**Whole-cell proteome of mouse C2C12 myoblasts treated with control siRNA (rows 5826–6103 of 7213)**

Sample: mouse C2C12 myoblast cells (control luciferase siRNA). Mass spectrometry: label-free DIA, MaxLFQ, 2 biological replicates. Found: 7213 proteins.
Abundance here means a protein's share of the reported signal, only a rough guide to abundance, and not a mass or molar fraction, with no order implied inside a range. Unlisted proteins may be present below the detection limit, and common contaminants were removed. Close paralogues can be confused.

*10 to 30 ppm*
Gene	Protein
2310022A10Rik	RIKEN cDNA 2310022A10 gene
Abl2	Tyrosine-protein kinase ABL2
Acd	Adrenocortical dysplasia protein
Actr5	Actin-related protein 5
Adgrl2	Adhesion G protein-coupled receptor L2
Afap1l2	Actin filament-associated protein 1-like 2
Afg2b	ATPase family gene 2 protein homolog B
Agtpbp1	Cytosolic carboxypeptidase 1
Alg1	Chitobiosyldiphosphodolichol beta-mannosyltransferase
Amot	Angiomotin
Ank2	Ankyrin-2
Ankrd11	Ankyrin repeat domain-containing protein 11
Ano8	Anoctamin-8
Aplf	Aprataxin and PNK-like factor
Appbp2	Amyloid protein-binding protein 2
Arhgap24	Rho GTPase-activating protein 24
Arid4b	AT-rich interactive domain-containing protein 4B
Arnt	Aryl hydrocarbon receptor nuclear translocator
Arpc5l	Actin-related protein 2/3 complex subunit 5-like protein
Arrb1	Beta-arrestin-1
Asap3	Arf-GAP with SH3 domain, ANK repeat and PH domain-containing protein 3
Atad2b	ATPase family, AAA domain-containing 2B
Atp6v1g1	V-type proton ATPase subunit G 1
Bcl9l	B-cell CLL/lymphoma 9-like protein
Bltp2	Bridge-like lipid transfer protein family member 2
Blzf1	Golgin-45
Bmpr1a	Bone morphogenetic protein receptor type-1A
Bnip3	BCL2/adenovirus E1B 19 kDa protein-interacting protein 3
Bok	Bcl-2-related ovarian killer protein
Bola2	BolA-like protein 2
Brd7	Bromodomain-containing protein 7
Brd9	Bromodomain-containing protein 9
Brms1l	Breast cancer metastasis-suppressor 1-like protein
Bud23	18S rRNA (guanine-N(7))-methyltransferase
Cacnb2	Voltage-dependent L-type calcium channel subunit beta-2
Ccdc51	Mitochondrial potassium channel
Ccnt2	Cyclin-T2
Cdan1	Codanin-1
Cdc42bpg	Serine/threonine-protein kinase MRCK gamma
Cdkn1a	Cyclin-dependent kinase inhibitor 1
Cenpf	Centromere protein F
Cenpq	Centromere protein Q
Cep41	Centrosomal protein of 41 kDa
Cfap47	Cilia and flagella-associated protein 47
Chd9	Chromodomain-helicase-DNA-binding protein 9
Chpf	Chondroitin sulfate synthase 2
Chsy1	Chondroitin sulfate synthase 1
Cib1	Calcium and integrin-binding protein 1
Cibar1	CBY1-interacting BAR domain-containing protein 1
Clock	Circadian locomoter output cycles protein kaput
Commd8	COMM domain-containing protein 8
Cox7c	Cytochrome c oxidase subunit 7C, mitochondrial
Cpeb4	Cytoplasmic polyadenylation element-binding protein 4
Cradd	Death domain-containing protein CRADD
Creld1	Protein disulfide isomerase Creld1
Csnk1g1	Casein kinase I isoform gamma-1
Cstf2t	Cleavage stimulation factor subunit 2 tau variant
Ctnnal1	Alpha-catulin
Daam2	Disheveled-associated activator of morphogenesis 2
Dcxr	L-xylulose reductase
Dennd2a	DENN domain-containing protein 2A
Desi1	Desumoylating isopeptidase 1
Dhdds	Dehydrodolichyl diphosphate synthase complex subunit Dhdds
Dmd	Dystrophin
Dohh	Deoxyhypusine hydroxylase
Dop1b	Protein DOP1B
Dph7	Diphthine methyltransferase
Dtx3	Probable E3 ubiquitin-protein ligase DTX3
Dus2	tRNA-dihydrouridine(20) synthase [NAD(P)+]-like
Dync2i1	Cytoplasmic dynein 2 intermediate chain 1
Dzip1l	Cilium assembly protein DZIP1L
Ecd	Protein ecdysoneless homolog
Eef2kmt	Protein-lysine N-methyltransferase EEF2KMT
Eif2ak4	eIF-2-alpha kinase GCN2
Ell	RNA polymerase II elongation factor ELL
Epb41l5	Band 4.1-like protein 5
Erbb2	Receptor tyrosine-protein kinase erbB-2
Ercc1	DNA excision repair protein ERCC-1
Ercc4	DNA repair endonuclease XPF
Ess2	Splicing factor ESS-2 homolog
Exog	Nuclease EXOG, mitochondrial
Fbh1	F-box DNA helicase 1
Fchsd1	F-BAR and double SH3 domains protein 1
Fgd1	FYVE, RhoGEF and PH domain-containing protein 1
Fhip1b	FHF complex subunit HOOK-interacting protein 1B
Fibp	Acidic fibroblast growth factor intracellular-binding protein
Fig4	Polyphosphoinositide phosphatase
Fnip1	Folliculin-interacting protein 1
Foxred1	FAD-dependent oxidoreductase domain-containing protein 1
Fsaf1	40S small subunit processome assembly factor 1
Fxn	Frataxin, mitochondrial
Fyn	Tyrosine-protein kinase Fyn
Fzd1	Frizzled-1
Gabpb1	GA-binding protein subunit beta-1
Ggnbp2	Gametogenetin-binding protein 2
Glt8d2	Glycosyltransferase 8 domain-containing protein 2
Gnptg	N-acetylglucosamine-1-phosphotransferase subunit gamma
Golph3l	Golgi phosphoprotein 3-like
Gpatch1	G patch domain-containing protein 1
Gps2	G protein pathway suppressor 2
Gramd1b	Protein Aster-B
Grpel2	GrpE protein homolog 2, mitochondrial
Haus1	HAUS augmin-like complex subunit 1
Hecw2	E3 ubiquitin-protein ligase HECW2
Hgf	Hepatocyte growth factor
Hltf	Helicase-like transcription factor
Hpse	Heparanase
Hypk	Huntingtin-interacting protein K
Ibtk	Inhibitor of Bruton tyrosine kinase
Ifngr1	Interferon gamma receptor 1
Ikbip	Inhibitor of nuclear factor kappa-B kinase-interacting protein
Ing3	Inhibitor of growth protein 3
Ino80b	INO80 complex subunit B
Ino80e	INO80 complex subunit E
Inpp4a	Inositol polyphosphate-4-phosphatase type I A
Inpp5a	Inositol polyphosphate-5-phosphatase A
Jade1	Protein Jade-1
Jsrp1	Junctional sarcoplasmic reticulum protein 1
Kansl1	KAT8 regulatory NSL complex subunit 1
Kansl3	KAT8 regulatory NSL complex subunit 3
Kat2a	Histone acetyltransferase KAT2A
Kdm1b	Lysine-specific histone demethylase 1B
Kdm4b	Lysine-specific demethylase 4B
Kdm5b	Lysine-specific demethylase 5B
Kdm6a	Lysine-specific demethylase 6A
Kif13a	Kinesin-like protein KIF13A
Klf4	Krueppel-like factor 4
Klhl20	Kelch-like protein 20
Klhl42	Kelch-like protein 42
Knop1	Lysine-rich nucleolar protein 1
L1cam	Neural cell adhesion molecule L1
Lamtor5	Ragulator complex protein LAMTOR5
Lifr	Leukemia inhibitory factor receptor
Limk1	LIM domain kinase 1
Limk2	LIM domain kinase 2
Lrrc1	Leucine-rich repeat-containing protein 1
Lrrk1	Leucine-rich repeat serine/threonine-protein kinase 1
Ltbp1	Latent-transforming growth factor beta-binding protein 1
Lztr1	Leucine-zipper-like transcriptional regulator 1
Macir	Macrophage immunometabolism regulator
Maff	Transcription factor MafF
Map2k5	Dual specificity mitogen-activated protein kinase kinase 5
Mapda	N6-Methyl-AMP deaminase
Mapk7	Mitogen-activated protein kinase 7
Mb21d2	Nucleotidyltransferase MB21D2
Mbd1	Methyl-CpG-binding domain protein 1
Mdfic	MyoD family inhibitor domain-containing protein
Mef2d	Myocyte-specific enhancer factor 2D
Megf8	Multiple epidermal growth factor-like domains protein 8
Mettl6	tRNA N(3)-cytidine methyltransferase METTL6
Mms22l	Protein MMS22-like
Mon1b	Vacuolar fusion protein MON1 homolog B
Mpnd	MPN domain-containing protein
Mrpl32	Large ribosomal subunit protein bL32m
Mrpl51	Large ribosomal subunit protein mL51
Mtf2	Metal-response element-binding transcription factor 2
Mtnap1	Mitochondrial nucleoid-associated protein 1
Mtx3	Metaxin
Mul1	Mitochondrial ubiquitin ligase activator of NFKB 1
Nbeal2	Neurobeachin-like protein 2
Nckap5l	Nck-associated protein 5-like
Ncoa6	Nuclear receptor coactivator 6
Ndufa7	NADH dehydrogenase [ubiquinone] 1 alpha subcomplex subunit 7
Nek4	Serine/threonine-protein kinase Nek4
Nhsl1	NHS-like protein 1
Nom1	Nucleolar MIF4G domain-containing protein 1
Npnt	Nephronectin
Nr2f2	COUP transcription factor 2
Nsd1	Histone-lysine N-methyltransferase, H3 lysine-36 specific
Nudt2	Bis(5'-nucleosyl)-tetraphosphatase [asymmetrical]
Olfml2b	Olfactomedin-like protein 2B
Pdlim3	PDZ and LIM domain protein 3
Pdp2	[Pyruvate dehydrogenase [acetyl-transferring]]-phosphatase 2, mitochondrial
Pex10	Peroxisome biogenesis factor 10
Pgap1	GPI inositol-deacylase
Pgm2l1	Glucose 1,6-bisphosphate synthase
Phospho2	Pyridoxal phosphate phosphatase PHOSPHO2
Pigh	Phosphatidylinositol N-acetylglucosaminyltransferase subunit H
Pja2	E3 ubiquitin-protein ligase Praja-2
Pkp4	Plakophilin-4
Plcl1	Inactive phospholipase C-like protein 1
Plekhh3	Pleckstrin homology domain-containing family H member 3
Polr3d	DNA-directed RNA polymerase III subunit RPC4
Polr3h	DNA-directed RNA polymerase III subunit RPC8
Pomt2	Protein O-mannosyl-transferase 2
Pou2f1	POU domain, class 2, transcription factor 1
Pstk	L-seryl-tRNA(Sec) kinase
Ptms	Parathymosin
Ptpre	Receptor-type tyrosine-protein phosphatase epsilon
Pxdn	Peroxidasin homolog
Pycr1	Pyrroline-5-carboxylate reductase 1, mitochondrial
Q91WD4	UPF0415 protein C7orf25 homolog
Rad54l2	Helicase ARIP4
Rad9a	Cell cycle checkpoint control protein RAD9A
Rassf1	Ras association domain-containing protein 1
Rbl1	Retinoblastoma-like protein 1
Rcbtb1	RCC1 and BTB domain-containing protein 1
Rel	Proto-oncogene c-Rel
Retreg2	Reticulophagy regulator 2
Retsat	All-trans-retinol 13,14-reductase
Rhpn2	Rhophilin-2
Rin3	Ras and Rab interactor 3
Rmnd5b	E3 ubiquitin-protein transferase RMND5B
Rnd3	Rho-related GTP-binding protein RhoE
Rnf10	E3 ubiquitin-protein ligase RNF10
Rnf149	E3 ubiquitin-protein ligase RNF149
Rnf31	E3 ubiquitin-protein ligase RNF31
rp9	Retinitis pigmentosa 9 protein homolog
Rpgrip1l	Protein fantom
Rps6kc1	Ribosomal protein S6 kinase delta-1
Rsrc1	Serine/Arginine-related protein 53
Runx3	Runt-related transcription factor 3
Samd1	Sterile alpha motif domain-containing protein 1
Saraf	Store-operated calcium entry-associated regulatory factor
Scap	Sterol regulatory element-binding protein cleavage-activating protein
Sec22a	Vesicle-trafficking protein SEC22a
Sema7a	Semaphorin-7A
Senp2	Sentrin-specific protease 2
Sh3d19	SH3 domain-containing protein 19
Skp2	S-phase kinase-associated protein 2
Slc16a11	Monocarboxylate transporter 11
Slc25a19	Mitochondrial thiamine pyrophosphate carrier
Slc26a2	Sulfate transporter
Slc43a2	Large neutral amino acids transporter small subunit 4
Smarca2	SWI/SNF-related matrix-associated actin-dependent regulator of chromatin subfamily A member 2
Smarcd1	SWI/SNF-related matrix-associated actin-dependent regulator of chromatin subfamily D member 1
Snx14	Sorting nexin-14
Sp3	Transcription factor Sp3
Spout1	28S rRNA (uridine-N(3))-methyltransferase
Spryd3	SPRY domain-containing 3
St3gal2	CMP-N-acetylneuraminate-beta-galactosamide-alpha-2,3-sialyltransferase 2
Stk16	Serine/threonine-protein kinase 16
Stk38l	Serine/threonine-protein kinase 38-like
Suds3	Sin3 histone deacetylase corepressor complex component SDS3
Syde1	Rho GTPase-activating protein SYDE1
Taf1	Transcription initiation factor TFIID subunit 1
Taf7	Transcription initiation factor TFIID subunit 7
Tango6	Transport and Golgi organization protein 6 homolog
Tbx3	T-box transcription factor TBX3
Tcf7l2	Transcription factor 7-like 2
Thap12	52 kDa repressor of the inhibitor of the protein kinase
Thnsl1	Threonine synthase-like 1
Tiam2	Rho guanine nucleotide exchange factor TIAM2
Tlk2	Serine/threonine-protein kinase tousled-like 2
Tnfaip8	Tumor necrosis factor alpha-induced protein 8
Tp53bp2	Apoptosis-stimulating of p53 protein 2
Trim27	Zinc finger protein RFP
Trim35	E3 ubiquitin-protein ligase TRIM35
Tsc22d1	TSC22 domain family protein 1
Tssc4	U5 small nuclear ribonucleoprotein TSSC4
Ttc19	Tetratricopeptide repeat protein 19, mitochondrial
Ttf1	Transcription termination factor 1
Tyk2	Non-receptor tyrosine-protein kinase TYK2
Ube3b	Ubiquitin-protein ligase E3B
Ulk1	Serine/threonine-protein kinase ULK1
Uqcc2	Ubiquinol-cytochrome c reductase complex assembly factor 2
Uqcrh	Cytochrome b-c1 complex subunit 6, mitochondrial
Usp13	Ubiquitin carboxyl-terminal hydrolase 13
Usp36	Ubiquitin carboxyl-terminal hydrolase 36
Usp6nl	USP6 N-terminal-like protein
Vps13b	Intermembrane lipid transfer protein VPS13B
Wdr76	WD repeat-containing protein 76
Wee1	Wee1-like protein kinase
Zbed6	Zinc finger BED domain-containing protein 6
Zcrb1	Zinc finger CCHC-type and RNA-binding motif-containing protein 1
Zdhhc21	Palmitoyltransferase ZDHHC21
Zdhhc3	Palmitoyltransferase ZDHHC3
Zer1	Protein zer-1 homolog
Zfand1	AN1-type zinc finger protein 1
Zfhx3	Zinc finger homeobox protein 3
Zfp384	Zinc finger protein 384
Zhx3	Zinc fingers and homeoboxes protein 3
Zkscan3	Zinc finger protein with KRAB and SCAN domains 3
Znf131	Zinc finger protein 131
Znf260	Zinc finger protein 260
Znf511	Zinc finger protein 511
Znf592	Zinc finger protein 592
Znf609	Zinc finger protein 609